Title: Mouse lymph node B cells after anti-IgM stimulation compared with naive B cells [1-409 of 3685]

B cells from adult C57BL/6 mouse lymph nodes were cultured for 40 hours with anti-IgM and compared with naive B cells. Anti-IgM cross-links the B cell receptor, mimicking antigen binding and triggering activation, growth and entry into the cell cycle.

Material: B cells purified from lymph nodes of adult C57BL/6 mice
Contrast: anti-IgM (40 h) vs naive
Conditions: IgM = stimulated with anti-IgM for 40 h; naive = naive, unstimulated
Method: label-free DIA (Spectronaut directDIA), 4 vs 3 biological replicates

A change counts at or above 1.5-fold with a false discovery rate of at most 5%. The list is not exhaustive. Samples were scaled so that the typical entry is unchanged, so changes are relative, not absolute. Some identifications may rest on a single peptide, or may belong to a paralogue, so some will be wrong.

Of 6720 proteins tested, 1934 were higher and 1751 lower in “IgM” than in “naive”.

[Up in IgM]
gene,description,fold,same_direction_in,q
Tacc3,Transforming acidic coiled-coil-containing protein 3,160×,4/4,1e-06
Ifih1,Interferon-induced helicase C domain-containing protein 1,82×,4/4,0.0006
Hells,Lymphocyte-specific helicase,80×,4/4,2e-05
Timeless,Protein timeless homolog,64×,4/4,2e-05
Slc16a1,Monocarboxylate transporter 1,56×,4/4,9e-07
Ncapd2,Condensin complex subunit 1,53×,4/4,7e-06
Gstt3,Glutathione S-transferase theta-3,52×,4/4,4e-06
Mthfd2,"Bifunctional methylenetetrahydrofolate dehydrogenase/cyclohydrolase, mitochondrial",44×,4/4,1e-06
Ercc6l,DNA excision repair protein ERCC-6-like,43×,4/4,2e-06
Ncapg,"E9Non-SMC condensin I complex, subunit G",43×,4/4,0.0002
Ncapd3,Condensin-2 complex subunit D3,42×,4/4,7e-05
Mki67,Proliferation marker protein Ki-67,41×,4/4,3e-05
Trip13,Pachytene checkpoint protein 2 homolog,35×,4/4,6e-06
Fanci,Fanconi anemia group I protein homolog,34×,4/4,0.03
Niban3,D3Niban apoptosis regulator 3,33×,4/4,2e-05
Smc4,Structural maintenance of chromosomes protein 4,32×,4/4,7e-07
Dut,Deoxyuridine 5'-triphosphate nucleotidohydrolase,31×,4/4,4e-07
Smc2,Structural maintenance of chromosomes protein 2,30×,4/4,2e-07
Cyp51a1,Lanosterol 14-alpha demethylase,29×,4/4,2e-07
Pex19,Peroxisomal biogenesis factor 19,28×,4/4,9e-07
Dhcr24,Delta(24)-sterol reductase,27×,4/4,4e-06
Stmn1,Stathmin,26×,4/4,8e-07
Kpna2,Importin subunit alpha-1,26×,4/4,3e-07
Hk2,Hexokinase-2,25×,4/4,1e-06
Hmgcs1,"Hydroxymethylglutaryl-CoA synthase, cytoplasmic",25×,4/4,5e-06
Slc6a6,Sodium- and chloride-dependent taurine transporter,25×,4/4,9e-07
Grn,Progranulin,25×,4/4,1e-06
Fkbpl,FK506-binding protein-like,25×,4/4,3e-05
Ube2s,Ubiquitin-conjugating enzyme E2 S,22×,4/4,2e-06
Dohh,Deoxyhypusine hydroxylase,21×,4/4,4e-06
Slc12a2,Solute carrier family 12 member 2,21×,4/4,3e-05
Bend3,BEN domain-containing protein 3,21×,4/4,0.0001
Tfrc,Transferrin receptor protein 1,21×,4/4,9e-08
Topbp1,DNA topoisomerase 2-binding protein 1,20×,4/4,1e-06
Otud5,OTU domain-containing protein 5,19×,4/4,3e-06
Pole,DNA polymerase epsilon catalytic subunit A,19×,4/4,3e-07
Shq1,Protein SHQ1 homolog,19×,4/4,2e-06
Wdhd1,WD repeat and HMG-box DNA-binding protein 1,17×,4/4,6e-07
Marcks,Myristoylated alanine-rich C-kinase substrate,17×,4/4,1e-06
Rrm1,Ribonucleoside-diphosphate reductase large subunit,17×,4/4,2e-07
Fem1b,Protein fem-1 homolog B,17×,4/4,0.0004
Hirip3,HIRA-interacting protein 3,16×,4/4,3e-07
Lig1,DNA ligase 1,16×,4/4,2e-07
Ankrd28,Serine/threonine-protein phosphatase 6 regulatory ankyrin repeat subunit A,16×,4/4,1e-06
Mindy3,Ubiquitin carboxyl-terminal hydrolase MINDY-3,16×,4/4,1e-05
Dnmt3a,DNA (cytosine-5)-methyltransferase 3A,15×,4/4,1e-06
Tonsl,Tonsoku-like protein,15×,4/4,3e-05
Iap,IgE-binding protein,15×,4/4,0.001
Igsf8,Immunoglobulin superfamily member 8,15×,4/4,0.0004
Tarbp1,tRNA (guanosine(18)-2'-O)-methyltransferase TARBP1,15×,4/4,1e-05
Cdca7,Cell division cycle-associated protein 7,14×,4/4,2e-06
Timm17a,Mitochondrial import inner membrane translocase subunit Tim17-A,14×,4/4,8e-06
Mreg,Melanoregulin,14×,4/4,0.004
Nfat5,Nuclear factor of activated T-cells 5,14×,4/4,5e-05
Stmn2,Stathmin-2,14×,4/4,6e-07
Notch2,Neurogenic locus notch homolog protein 2,14×,4/4,5e-06
Chka,Choline kinase alpha,13×,4/4,0.002
Znrd2,Protein ZNRD2,13×,4/4,8e-05
Slc7a5,Large neutral amino acids transporter small subunit 1,12×,4/4,2e-06
Pmvk,Phosphomevalonate kinase,12×,4/4,4e-06
Baiap2,BAR/IMD domain-containing adapter protein 2,12×,4/4,9e-07
Pola1,DNA polymerase alpha catalytic subunit,12×,4/4,2e-06
Zwint,Outer kinetochore KNL1 complex subunit ZWINT,12×,4/4,7e-07
Dpcd,Protein DPCD,12×,4/4,6e-05
Rnf168,E3 ubiquitin-protein ligase RNF168,12×,4/4,0.03
Helq,Helicase POLQ-like,11×,4/4,0.005
Tubal3,Tubulin alpha chain-like 3,11×,4/4,1e-05
Cdk4,Cyclin-dependent kinase 4,11×,4/4,9e-07
Cebpz,CCAAT/enhancer-binding protein zeta,11×,4/4,2e-07
Bsg,Basigin,11×,4/4,5e-07
Dhdds,Dehydrodolichyl diphosphate synthase complex subunit Dhdds,11×,4/4,0.003
Rpl18,Large ribosomal subunit protein eL18,10×,4/4,2e-07
Cdk5rap1,Mitochondrial tRNA methylthiotransferase CDK5RAP1,10×,4/4,0.005
Cluh,Clustered mitochondria protein homolog,10×,4/4,0.0003
Prim2,DNA primase large subunit,10×,4/4,6e-07
Nudt19,Acyl-coenzyme A diphosphatase NUDT19,9.8×,4/4,5e-05
Slc38a2,Sodium-coupled neutral amino acid symporter 2,9.8×,4/4,5e-05
Aebp2,Zinc finger protein AEBP2,9.7×,4/4,3e-05
Pcna,Proliferating cell nuclear antigen,9.6×,4/4,5e-07
Etv6,Transcription factor ETV6,9.6×,4/4,3e-05
Ccr7,C-C chemokine receptor type 7,9.6×,4/4,1e-05
Cbfa2t3,Protein CBFA2T3,9.5×,4/4,3e-05
Stard4,StAR-related lipid transfer protein 4,9.5×,4/4,9e-06
Ttf2,Transcription termination factor 2,9.5×,4/4,2e-05
Edrf1,Erythroid differentiation-related factor 1,9.4×,4/4,1e-05
Itgb1,Integrin beta-1,9.2×,4/4,6e-07
Calcoco1,Calcium-binding and coiled-coil domain-containing protein 1,9.1×,4/4,0.0001
Mcm6,DNA replication licensing factor MCM6,9×,4/4,2e-07
Noa1,Nitric oxide-associated protein 1,9×,4/4,1e-05
Cox17,Cytochrome c oxidase copper chaperone,9×,4/4,3e-06
Mcm3,DNA replication licensing factor MCM3,8.9×,4/4,9e-07
Hook1,Protein Hook homolog 1,8.8×,4/4,0.0007
Mcm5,DNA replication licensing factor MCM5,8.7×,4/4,7e-07
Mif,Macrophage migration inhibitory factor,8.6×,4/4,1e-05
Rnf181,E3 ubiquitin-protein ligase RNF181,8.5×,4/4,0.008
Prrc2b,Protein PRRC2B,8.5×,4/4,9e-06
Grsf1,G-rich sequence factor 1,8.5×,4/4,4e-06
Rpl22l1,Ribosomal protein eL22-like 1,8.3×,4/4,6e-07
Pisd,"Phosphatidylserine decarboxylase proenzyme, mitochondrial",8.3×,4/4,2e-05
Csrp2,Cysteine and glycine-rich protein 2,8.2×,4/4,3e-06
Lsm14b,Protein LSM14 homolog B,8.2×,4/4,2e-06
Hmbox1,Homeobox-containing protein 1,8.2×,4/4,0.001

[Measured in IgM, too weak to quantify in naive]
symbol,protein_name,replicates_detected
Cdk1,Cyclin-dependent kinase 1,4/4
Kif11,Kinesin-like protein KIF11,4/4
Rrm2,Ribonucleoside-diphosphate reductase subunit M2,4/4
Kif15,Kinesin-like protein KIF15,4/4
Kntc1,Kinetochore-associated protein 1,4/4
Rilpl2,RILP-like protein 2,4/4
Kif4,Chromosome-associated kinesin KIF4,4/4
Ncaph,Condensin complex subunit 2,4/4
Pclaf,PCNA-associated factor,4/4
Racgap1,Rac GTPase-activating protein 1,4/4
Kif20a,Kinesin-like protein KIF20A,4/4
Tpx2,Targeting protein for Xklp2,4/4
Niban1,Protein Niban 1,4/4
Kif2c,Kinesin-like protein KIF2C,4/4
Incenp,Inner centromere protein,4/4
Kif22,Kinesin-like protein KIF22,4/4
Tyms,Thymidylate synthase,4/4
Aurkb,Aurora kinase B,4/4
Abcb1b,ATP-dependent translocase ABCB1,4/4
Cep55,Centrosomal protein of 55 kDa,4/4
Bub1b,Mitotic checkpoint serine/threonine-protein kinase BUB1 beta,4/4
Chaf1b,Chromatin assembly factor 1 subunit B,4/4
Shcbp1,SHC SH2 domain-binding protein 1,4/4
Sirpa,Tyrosine-protein phosphatase non-receptor type substrate 1,4/4
Tk1,"Thymidine kinase, cytosolic",4/4
Mpeg1,Macrophage-expressed gene 1 protein,4/4
Fam111a,Serine protease FAM111A,4/4
Chaf1a,Chromatin assembly factor 1 subunit A,4/4
Cdca8,Borealin,4/4
Cit,Citron Rho-interacting kinase,4/4
Bcat1,"Branched-chain-amino-acid aminotransferase, cytosolic",4/4
Ccna2,Cyclin-A2,4/4
Chek1,Serine/threonine-protein kinase Chk1,4/4
Ube2c,Ubiquitin-conjugating enzyme E2 C,4/4
Plk1,Serine/threonine-protein kinase PLK1,4/4
Orc1,Origin recognition complex subunit 1,4/4
Cip2a,Protein CIP2A,4/4
Dlgap5,Disks large-associated protein 5,4/4
Nusap1,Nucleolar and spindle-associated protein 1,4/4
Hmgcr,3-hydroxy-3-methylglutaryl-coenzyme A reductase,4/4
Casp4,Caspase-4,4/4
Ndc80,Kinetochore protein NDC80 homolog,4/4
Sqle,Squalene monooxygenase,4/4
Bcl2l1,Bcl-2-like protein 1,4/4
Poglut2,Protein O-glucosyltransferase 2,4/4
Pask,PAS domain-containing serine/threonine-protein kinase,4/4
Alpl,"Alkaline phosphatase, tissue-nonspecific isozyme",4/4
Kif23,Kinesin-like protein KIF23,4/4
Cdc45,Cell division control protein 45 homolog,4/4
Fancd2,Fanconi anemia group D2 protein homolog,4/4
Plscr1,Phospholipid scramblase 1,4/4
Plxnd1,Plexin-D1,4/4
Rad51,DNA repair protein RAD51 homolog 1,4/4
Phlpp1,PH domain leucine-rich repeat-containing protein phosphatase 1,4/4
P4ha1,Prolyl 4-hydroxylase subunit alpha-1,4/4
Cdca2,Cell division cycle-associated protein 2,4/4
Hmmr,Hyaluronan mediated motility receptor,4/4
Pdcd1,Programmed cell death protein 1,4/4
Arhgap11a,Rho GTPase-activating protein 11A,4/4
Bub1,Mitotic checkpoint serine/threonine-protein kinase BUB1,4/4
Pbk,Lymphokine-activated killer T-cell-originated protein kinase,4/4
Rad51ap1,RAD51-associated protein 1,4/4
Melk,Maternal embryonic leucine zipper kinase,4/4
Ankrd52,Serine/threonine-protein phosphatase 6 regulatory ankyrin repeat subunit C,4/4
Ncaph2,Condensin-2 complex subunit H2,4/4
Ccnb1,G2/mitotic-specific cyclin-B1,4/4
Prc1,Protein regulator of cytokinesis 1,4/4
Znhit6,Box C/D snoRNA protein 1,4/4
Cdca5,Sororin,4/4
Ifitm2,Interferon-induced transmembrane protein 2,4/4
Gins3,DNA replication complex GINS protein PSF3,4/4
Fignl1,Fidgetin-like protein 1,4/4
Mcm8,DNA helicase MCM8,4/4
Ahr,Aryl hydrocarbon receptor,4/4
Diaph3,Protein diaphanous homolog 3,4/4
Birc5,Baculoviral IAP repeat-containing protein 5,4/4
DSCC1,Sister chromatid cohesion protein DCC1,4/4
Mms22l,Protein MMS22-like,4/4
Pole2,DNA polymerase epsilon subunit 2,4/4
Zwilch,Protein zwilch homolog,4/4
Obi1,ORC ubiquitin ligase 1,4/4
Nuf2,Kinetochore protein Nuf2,4/4
Gins4,DNA replication complex GINS protein SLD5,4/4
Espl1,Separin,4/4
Slc29a1,Equilibrative nucleoside transporter 1,4/4
Ttk,Dual specificity protein kinase TTK,4/4
Cenpe,Centromere-associated protein E,4/4
Atxn1,Ataxin-1,4/4
Hjurp,Holliday junction recognition protein,4/4
Tipin,TIMELESS-interacting protein,4/4
Fdft1,Squalene synthase,4/4
Cenph,Centromere protein H,4/4
Dnph1,5-hydroxymethyl-dUMP N-hydrolase,4/4
Tjp2,Tight junction protein 2,4/4
Spc24,Kinetochore protein Spc24,4/4
Ppef2,Serine/threonine-protein phosphatase with EF-hands 2,4/4
Tcf4,Transcription factor 4,4/4
Polr2f,"DNA-directed RNA polymerases I, II, and III subunit RPABC2",4/4
Plxnc1,Plexin-C1,4/4
Cdc20,Cell division cycle protein 20 homolog,4/4
Tmem62,Transmembrane protein 62,4/4
Clspn,Claspin,4/4
Brca1,Breast cancer type 1 susceptibility protein homolog,4/4

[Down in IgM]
symbol,protein_name,fold,same_direction_in,q
H3c2,Histone H3.2,190×,2/2,0.0003
Slfn5,Schlafen family member 5,97×,2/2,0.0002
Ifit3,Interferon-induced protein with tetratricopeptide repeats 3,60×,3/3,5e-05
H2ac20,Histone H2A type 2-C,52×,4/4,6e-07
Lpcat2,Lysophosphatidylcholine acyltransferase 2,47×,4/4,0.0004
Pdp1,"[Pyruvate dehydrogenase [acetyl-transferring]]-phosphatase 1, mitochondrial",47×,4/4,3e-06
Mfge8,Lactadherin,41×,2/2,0.002
Fry,Protein furry homolog,36×,4/4,0.01
Arhgef18,Rho guanine nucleotide exchange factor 18,35×,4/4,3e-06
Pde2a,"cGMP-dependent 3',5'-cyclic phosphodiesterase",34×,4/4,7e-06
Mdm1,Nuclear protein MDM1,25×,2/2,1e-05
Itgb7,Integrin beta-7,25×,4/4,6e-07
Hps1,BLOC-3 complex member HPS1,25×,3/3,0.0002
Uvssa,UV-stimulated scaffold protein A,23×,4/4,0.0007
Cdkn1b,Cyclin-dependent kinase inhibitor 1B,23×,4/4,3e-06
Cd55,"Complement decay-accelerating factor, GPI-anchored",22×,4/4,8e-05
Dolpp1,Dolichyldiphosphatase 1,22×,4/4,0.0008
Abl1,Tyrosine-protein kinase ABL1,21×,4/4,0.004
Ghdc,GH3 domain-containing protein,20×,2/2,8e-05
Pakap,PALM2-AKAP2 fusion protein,20×,2/2,6e-05
Abhd17a,Alpha/beta hydrolase domain-containing protein 17A,19×,2/2,0.0001
H2bc3,Histone H2B type 1-B,18×,4/4,0.0006
Cdt1,DNA replication factor Cdt1,18×,4/4,9e-07
Inppl1,"Phosphatidylinositol 3,4,5-trisphosphate 5-phosphatase 2",17×,2/2,6e-05
Tec,Tyrosine-protein kinase Tec,17×,2/2,5e-05
Arhgap18,Rho GTPase-activating protein 18,16×,3/3,7e-05
Cyp4f3,Cytochrome P450 4F3,16×,4/4,4e-06
Nek3,Serine/threonine-protein kinase Nek3,16×,4/4,6e-05
Tdrd7,Tudor domain-containing protein 7,15×,4/4,0.002
Kbtbd11,Kelch repeat and BTB domain-containing protein 11,15×,4/4,8e-06
Mapk12,Mitogen-activated protein kinase 12,15×,2/2,4e-05
Card19,Caspase recruitment domain-containing protein 19,14×,4/4,3e-05
Pik3cg,"Phosphatidylinositol 4,5-bisphosphate 3-kinase catalytic subunit gamma isoform",14×,4/4,8e-05
Dennd3,DENN domain-containing protein 3,14×,4/4,0.001
Gpat3,Glycerol-3-phosphate acyltransferase 3,14×,4/4,2e-05
Cep120,Centrosomal protein of 120 kDa,14×,4/4,0.005
Hck,Tyrosine-protein kinase HCK,14×,4/4,7e-07
Jup,Junction plakoglobin,14×,4/4,0.004
Lrrk2,Leucine-rich repeat serine/threonine-protein kinase 2,14×,4/4,5e-05
Lmna,Prelamin-A/C,14×,4/4,0.0008
Rgl2,Ral guanine nucleotide dissociation stimulator-like 2,14×,4/4,2e-05
Crocc,Rootletin,13×,4/4,0.0002
Nlrc4,NLR family CARD domain-containing protein 4,13×,4/4,0.0002
Tk2,"Thymidine kinase 2, mitochondrial",13×,4/4,7e-05
Crat,Carnitine O-acetyltransferase,13×,4/4,3e-06
Ampd3,AMP deaminase 3,13×,2/2,3e-05
Epsti1,Epithelial-stromal interaction protein 1,13×,4/4,0.0003
Dsp,Desmoplakin,13×,4/4,0.004
Rps6ka5,Ribosomal protein S6 kinase alpha-5,13×,4/4,1e-06
Slc25a53,"A2Solute carrier family 25, member 53",13×,3/3,4e-05
Anxa2,Annexin A2,12×,4/4,0.0004
Poc1b,POC1 centriolar protein homolog B,12×,3/3,7e-05
Igfbp2,Insulin-like growth factor-binding protein 2,12×,4/4,3e-05
Slc25a35,Solute carrier family 25 member 35,12×,4/4,0.0009
Grap2,GRB2-related adaptor protein 2,12×,4/4,2e-06
St6gal1,"Beta-galactoside alpha-2,6-sialyltransferase 1",12×,3/3,8e-05
Ube2l6,Ubiquitin/ISG15-conjugating enzyme E2 L6,11×,4/4,0.005
Col1a1,Collagen alpha-1(I) chain,11×,3/3,0.005
Plekhm1,Pleckstrin homology domain-containing family M member 1,11×,4/4,3e-05
Tcp11l2,T-complex protein 11-like protein 2,11×,3/3,0.0001
Rasa3,Ras GTPase-activating protein 3,11×,4/4,1e-05
Slc25a24,Mitochondrial adenyl nucleotide antiporter SLC25A24,11×,4/4,0.0005
Dennd1c,DENN domain-containing protein 1C,11×,4/4,1e-06
Znf146,Zinc finger protein OZF,11×,2/2,0.0005
Pitpnc1,Cytoplasmic phosphatidylinositol transfer protein 1,11×,3/3,8e-05
Sgk3,Serine/threonine-protein kinase Sgk3,10×,3/3,7e-05
Cpm,Carboxypeptidase M,10×,4/4,0.0004
Rasgrp2,RAS guanyl-releasing protein 2,10×,4/4,6e-07
Znf639,Zinc finger protein 639,10×,3/3,9e-05
Fgr,Tyrosine-protein kinase Fgr,10×,4/4,4e-05
Utrn,E9Q6Utrophin,10×,2/2,0.0003
Stard3,StAR-related lipid transfer protein 3,9.9×,4/4,5e-05
Brwd1,Bromodomain and WD repeat-containing protein 1,9.9×,4/4,0.0002
Ap3m2,AP-3 complex subunit mu-2,9.8×,4/4,2e-05
Cep135,Centrosomal protein of 135 kDa,9.8×,4/4,0.005
Thumpd2,U6 snRNA (guanine-N(2))-methyltransferase THUMPD2,9.6×,4/4,1e-05
Acss2,"Acetyl-coenzyme A synthetase, cytoplasmic",9.6×,4/4,0.0009
Pitpnm1,Membrane-associated phosphatidylinositol transfer protein 1,9.6×,3/3,5e-05
Zbtb14,Zinc finger and BTB domain-containing protein 14,9.5×,4/4,1e-05
Mon1a,Vacuolar fusion protein MON1 homolog A,9.4×,2/2,0.004
Kyat1,Kynurenine--oxoglutarate transaminase 1,9.4×,4/4,7e-06
Pgap1,GPI inositol-deacylase,9.2×,4/4,6e-07
Ezh1,Histone-lysine N-methyltransferase EZH1,9.1×,4/4,0.0003
Idnk,Probable gluconokinase,9.1×,3/3,0.0005
Plbd1,Phospholipase B-like 1,9×,2/2,4e-05
Icoslg,ICOS ligand,8.9×,3/3,0.0004
Bend5,BEN domain-containing protein 5,8.8×,2/2,9e-05
Arid3b,AT-rich interactive domain-containing protein 3B,8.8×,3/3,0.0003
Bicral,BRD4-interacting chromatin-remodeling complex-associated protein-like,8.8×,3/3,2e-05
Tmem134,Transmembrane protein 134,8.7×,3/3,9e-05
Flywch1,FLYWCH-type zinc finger-containing protein 1,8.7×,4/4,7e-05
Poc5,Centrosomal protein POC5,8.7×,4/4,0.0004
C4b,Complement C4-B,8.6×,4/4,3e-05
Dhx40,Probable ATP-dependent RNA helicase DHX40,8.6×,4/4,1e-05
Serpind1,Heparin cofactor 2,8.6×,3/3,0.0005
Borcs6,BLOC-1-related complex subunit 6,8.5×,4/4,0.0008
Fxyd5,FXYD domain-containing ion transport regulator 5,8.4×,3/3,0.03
Mgst3,"Glutathione S-transferase 3, mitochondrial",8.3×,4/4,0.0001
Abhd16a,Phosphatidylserine lipase ABHD16A,8.3×,2/2,0.02
Map3k3,Mitogen-activated protein kinase kinase kinase 3,8.2×,4/4,0.005
Znf319,Zinc finger protein 319,8.2×,2/2,0.004
Abr,Active breakpoint cluster region-related protein,8.1×,4/4,7e-05

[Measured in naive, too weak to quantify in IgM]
symbol,protein,replicates_detected
Oas3,2'-5'-oligoadenylate synthase 3,3/3
Snx29,Sorting nexin-29,3/3
Ifit2,Interferon-induced protein with tetratricopeptide repeats 2,3/3
Mob1a,MOB kinase activator 1A,3/3
Ifit1,Antiviral innate immune response effector IFIT1,3/3
Ces1d,Carboxylesterase 1D,3/3
Fcgrt,IgG receptor FcRn large subunit p51,3/3
Cbx7,Chromobox protein homolog 7,3/3
Sgsh,Q3N-sulfoglucosamine sulfohydrolase,3/3
Wdfy2,WD repeat and FYVE domain-containing protein 2,3/3
Sap30l,Histone deacetylase complex subunit SAP30L,3/3
Pgghg,Protein-glucosylgalactosylhydroxylysine glucosidase,3/3
Scml4,Sex comb on midleg-like protein 4,3/3
B3gnt8,"UDP-GlcNAc:betaGal beta-1,3-N-acetylglucosaminyltransferase 8",3/3
Atp2a1,Sarcoplasmic/endoplasmic reticulum calcium ATPase 1,3/3
Myl1,"Myosin light chain 1/3, skeletal muscle isoform",3/3
Abcg1,ATP-binding cassette sub-family G member 1,3/3
Tnk2,Activated CDC42 kinase 1,3/3
Tmt1a,Q5K4AAM-B protein,3/3
Bcl3,B-cell lymphoma 3 protein homolog,3/3
Ccsap,"Centriole, cilia and spindle-associated protein",3/3
Srf,Serum response factor,3/3
Clu,Clusterin,3/3
Slc25a45,Solute carrier family 25 member 45,3/3
Lum,Lumican,3/3
Pkp1,Plakophilin-1,3/3
Cerk,Ceramide kinase,3/3
Apoe,Apolipoprotein E,3/3
H2-Q10,"H-2 class I histocompatibility antigen, Q10 alpha chain",3/3
Myl11,Myosin regulatory light chain 11,3/3
Polg2,DNA polymerase subunit gamma-2,3/3
Fam151b,Protein FAM151B,3/3
Rflnb,Refilin-B,3/3
Znf652,Zinc finger protein 652,3/3
Tgm2,Protein-glutamine gamma-glutamyltransferase 2,3/3
Nemp2,Nuclear envelope integral membrane protein 2,3/3
Accs,1-aminocyclopropane-1-carboxylate synthase-like protein 1,3/3
IGHG3,A0A4E9IgG3,3/3
Ciita,MHC class II transactivator,3/3
Rftn2,Raftlin-2,3/3
Sla,Src-like-adapter,3/3
Prkd1,Serine/threonine-protein kinase D1,3/3
Abcg3,ATP-binding cassette sub-family G member 3,3/3
Calhm6,Calcium homeostasis modulator protein 6,3/3
Prag1,Inactive tyrosine-protein kinase PRAG1,3/3
Shpk,Sedoheptulokinase,3/3
Cep128,Centrosomal protein of 128 kDa,3/3
Tifa,TRAF-interacting protein with FHA domain-containing protein A,3/3
Lgals3bp,Galectin-3-binding protein,3/3
Bcl6,B-cell lymphoma 6 protein homolog,3/3
Lmo2,Rhombotin-2,3/3
Prr5,Proline-rich protein 5,3/3
Alyref2,Aly/REF export factor 2,3/3
Lat2,Linker for activation of T-cells family member 2,3/3
Irgc,Interferon-inducible GTPase 5,3/3
Mocs1,Molybdenum cofactor biosynthesis protein 1,3/3
Col3a1,Collagen alpha-1(III) chain,3/3
Rtp4,Receptor-transporting protein 4,3/3
Ubash3b,Ubiquitin-associated and SH3 domain-containing protein B,3/3
Srr,Serine racemase,3/3
S1pr1,Sphingosine 1-phosphate receptor 1,3/3
Csnk1g2,Casein kinase I isoform gamma-2,3/3
Ltb,Lymphotoxin-beta,3/3
Bpgm,Bisphosphoglycerate mutase,3/3
Tmem71,Transmembrane protein 71,3/3
Hgfac,Hepatocyte growth factor activator serine protease,3/3
Tafazzin,Tafazzin,3/3
Col18a1,Collagen alpha-1(XVIII) chain,3/3
C7,Complement component C7,3/3
Marchf1,E3 ubiquitin-protein ligase MARCHF1,3/3
Hbp1,HMG box-containing protein 1,3/3
Nr1h2,Oxysterols receptor LXR-beta,3/3
Crebrf,CREB3 regulatory factor,3/3
Kctd8,BTB/POZ domain-containing protein KCTD8,3/3
Antxr2,Anthrax toxin receptor 2,3/3
Znf335,Zinc finger protein 335,3/3
Ighv2-5,A0A075B5Immunoglobulin heavy variable 2-5,3/3
Rbp4,Retinol-binding protein 4,3/3
Kdm5b,Lysine-specific demethylase 5B,3/3
P18524,Ig heavy chain V region RF,3/3
Cnr2,Cannabinoid receptor 2,3/3
Ndst1,Bifunctional heparan sulfate N-deacetylase/N-sulfotransferase 1,3/3
Mapk8ip3,C-Jun-amino-terminal kinase-interacting protein 3,3/3
Cd55b,Complement decay-accelerating factor transmembrane isoform,3/3
Slfn1,Schlafen family member 1,3/3
Mppe1,Metallophosphoesterase 1,3/3
Ufsp1,Ufm1-specific protease 1,3/3
Zc3h6,Zinc finger CCCH domain-containing protein 6,3/3
Tfdp2,Transcription factor Dp-2,3/3
Phf20,PHD finger protein 20,3/3
Sos2,Son of sevenless homolog 2,3/3
Sfxn5,Sideroflexin-5,3/3
Gstm4,Glutathione S-transferase Mu 4,3/3
Tchp,Trichoplein keratin filament-binding protein,3/3
Gpr89,Golgi pH regulator,3/3
Arhgap6,Rho GTPase-activating protein 6,3/3
Castor1,Cytosolic arginine sensor for mTORC1 subunit 1,3/3
Eml6,Echinoderm microtubule-associated protein-like 6,3/3
Ndufaf8,NADH dehydrogenase [ubiquinone] 1 alpha subcomplex assembly factor 8,3/3
Glipr1,Glioma pathogenesis-related protein 1,3/3
Phka2,"Phosphorylase b kinase regulatory subunit alpha, liver isoform",3/3
Slc25a42,Mitochondrial coenzyme A transporter SLC25A42,3/3

The cell-cycle inhibitor p27 (Cdkn1b) fell about 22-fold, while mitotic and replication proteins such as CDK1, RRM2 and KIF11 appeared only after stimulation. Sterol-synthesis enzymes, hexokinase-2 and the lactate transporter MCT1 (Slc16a1) rose strongly. Lactadherin (Mfge8), typically made by follicular dendritic cells and macrophages, fell, which may partly reflect trace non-B cells in the naive preparations.